Urine metabolites of germ-free Swiss Webster mice mono-colonized with wild-type Clostridium sporogenes

Urine was collected from germ-free Swiss Webster mice four weeks after colonization with Clostridium sporogenes alone, and analysed by untargeted GC-TOF metabolomics. Microbial aromatic acids absorbed from the gut are cleared in urine, often after host modification. Hippuric acid, for instance, forms when the host oxidizes bacterial phenylpropionic acid and conjugates the product with glycine.

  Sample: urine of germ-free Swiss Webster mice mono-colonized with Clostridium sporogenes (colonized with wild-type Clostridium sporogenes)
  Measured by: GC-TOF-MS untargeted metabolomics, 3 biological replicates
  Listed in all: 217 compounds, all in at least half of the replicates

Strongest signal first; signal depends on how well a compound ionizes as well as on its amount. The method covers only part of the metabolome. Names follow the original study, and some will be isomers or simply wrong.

Rank,Name
1,Glycerol
2,Urea
3,Hippuric acid
4,3-(4-Hydroxyphenyl)propionic acid
5,2-Ketoisocaproic acid
6,Allantoic acid
7,Ethanolamine
8,Serine
9,Pseudouridine
10,Lyxitol
11,Pyroglutamic acid
12,5-Aminovaleric acid
13,Pinitol
14,Citric acid
15,Phenaceturic acid
16,Fucose
17,Glycerol 3-galactoside
18,Glucose
19,Hexuronic acid
20,Erythritol
21,Xylitol
22,Pyrophosphate
23,Glycolic acid
24,Galactinol
25,Sorbitol
26,Lactic acid
27,Phenylpyruvic acid
28,Aconitic acid
29,Galactitol
30,4-Hydroxybenzoic acid
31,Stearic acid
32,Alanine
33,Pelargonic acid
34,Isocitric acid
35,Thymine
36,Raffinose
37,2-Hydroxyvaleric acid
38,Lauric acid
39,Creatinine
40,Uric acid
41,Isoleucine
42,Isothreonic acid
43,Glycine
44,Ribitol
45,"1,2-Cyclohexanedione"
46,2-Deoxytetronic acid
47,Indole-3-lactic acid
48,Parabanic acid
49,myo-Inositol
50,Shikimic acid
51,2-Oxoglutaric acid
52,MG 16:0
53,Leucine
54,Threonic acid
55,4-Hydroxyhippuric acid
56,Quinic acid
57,4-Hydroxyphenylacetic acid
58,Ribonic acid
59,4-Hydroxymandelic acid
60,Methionine sulfoxide
61,Cysteine
62,Threitol
63,UDP-glucuronic acid
64,Hexitol
65,Ribose
66,Valine
67,2-Pyrrolidinone
68,Mannose
69,Galactonic acid
70,Glycerol 3-phosphate
71,1-Kestose
72,Sulfuric acid
73,Pyruvic acid
74,Pantothenic acid
75,Nicotinamide
76,Uracil
77,Deoxypentitol
78,5-Hydroxyindoleacetic acid
79,"1,3-Propanediol"
80,"3,4-Dihydroxyhydrocinnamic acid"
81,Putrescine
82,Daidzein
83,Glucaric acid
84,Dehydroascorbic acid
85,Urocanic acid
86,Nicotinic acid
87,Pipecolic acid
88,trans-4-Hydroxyproline
89,Xylulose
90,Ornithine
91,Xylose
92,Glutamine
93,Glyceric acid
94,Adipic acid
95,Pimelic acid
96,Palmitic acid
97,4-Hydroxyphenyllactic acid
98,Maltose
99,N-Acetylaspartic acid
100,p-Coumaric acid
101,Heptadecanoic acid
102,Asparagine
103,Behenic acid
104,Indole-3-acetic acid
105,Orotic acid
106,Maltotriose
107,Xanthurenic acid
108,Tyrosine
109,Levoglucosan
110,N-Acetylhexosamine
111,Ascorbic acid
112,3-Hydroxybutyric acid
113,3-Phenyllactic acid
114,Indole-3-propionic acid
115,7-Methylguanine
116,N-Acetylmannosamine
117,Arachidonic acid
118,Hexadecane
119,N-Acetylglutamic acid
120,"2,3-Dihydroxybutanoic acid"
121,N-Methylalanine
122,Arachidic acid
123,Sucrose
124,Ferulic acid
125,Gluconic acid
126,Kynurenic acid
127,Tryptophan
128,Phenylacetic acid
129,Glutamic acid
130,Threonine
131,Caffeic acid
132,Hydroxycarbamic acid
133,Guanidoacetic acid
134,Uridine
135,2-Hydroxybutyric acid
136,Succinic acid
137,Adenosine
138,Phosphoethanolamine
139,Glycylproline
140,Cellobiose
141,beta-Alanine
142,Gamma-tocopherol
143,Proline
144,beta-Tocopherol
145,Keto-hexonic acid
146,Cholesterol
147,Xylonic acid
148,Taurine
149,Phenylalanine
150,Isoribose
151,Lysine
152,Mucic acid
153,Aspartic acid
154,delta-Tocopherol
155,3-Hydroxypropionic acid
156,Xanthine
157,Picolinic acid
158,Oxalic acid
159,Fumaric acid
160,Piperidone
161,Myristic acid
162,MG 18:1
163,"2,5-Dihydroxypyrazine"
164,2-Hydroxyglutaric acid
165,1-Methyladenosine
166,Capric acid
167,Maltitol
168,Pentitol
169,Histidine
170,Gluconic acid lactone
171,5-Methoxytryptamine
172,3-Aminoisobutyric acid
173,Hydrocinnamic acid
174,Cytosine
175,Salicylic acid
176,Salicylaldehyde
177,Cystine
178,Malic acid
179,Hypoxanthine
180,Erythrose
181,Sinapic acid
182,Docosahexaenoic acid
183,Dehydroabietic acid
184,Malonic acid
185,3-Hydroxyphenylacetic acid
186,beta-Sitosterol
187,4-Hydroxybutyric acid
188,Stigmasterol
189,Aminomalonic acid
190,Succinic semialdehyde
191,Zymosterol
192,2-Hydroxyhexanoic acid
193,Octadecanol
194,Methionine
195,"3,6-Anhydrogalactose"
196,Enolpyruvic acid
197,Inosine
198,Glucose 6-phosphate
199,Guanine
200,Linoleic acid
201,Melezitose
202,Gentiobiose
203,4-Aminobutyric acid
204,Linolenic acid
205,5-Methyluridine
206,Oleic acid
207,alpha-Tocopherol
208,Lactamide
209,Dihydrocholesterol
210,2-Aminoadipic acid
211,Ketohexose
212,Gondoic acid
213,Palmitoleic acid
214,Abietic acid
215,Oleamide
216,Tocopherol acetate
217,MG 18:0

Hippuric acid and 3-(4-hydroxyphenyl)propionic acid rank just below glycerol and urea, reflecting urinary excretion of compounds that originate from bacterial aromatic amino acid metabolism. Phenaceturic acid and 4-hydroxyhippuric acid, other glycine conjugates, are also present.